== Calcium-dependent protein kinase 1 (TGGT1_305860), Toxoplasma gondii ==

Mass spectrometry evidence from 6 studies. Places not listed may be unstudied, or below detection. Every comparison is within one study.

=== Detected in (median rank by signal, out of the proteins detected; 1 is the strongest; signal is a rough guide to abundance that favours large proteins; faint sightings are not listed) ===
* tachyzoites  rank 460 of 4400 (3 studies, 280 to 630)
* cultured cells  rank 470 of 2600 (1 study)

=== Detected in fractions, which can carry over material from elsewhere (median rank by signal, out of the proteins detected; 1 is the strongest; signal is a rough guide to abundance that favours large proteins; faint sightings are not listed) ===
* tachyzoites, exosomes  rank 63 of 320 (1 study)
* tachyzoites, ectosomes  rank 58 of 230 (1 study)
* tachyzoites, secreted proteins  rank 140 of 610 (1 study)

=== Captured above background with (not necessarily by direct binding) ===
* SDHB-HA pull-down vs QCR2-HA pull-down [anti-HA immunoprecipitations from Toxoplasma gondii tachyzoites]: 4.2-fold (n=4)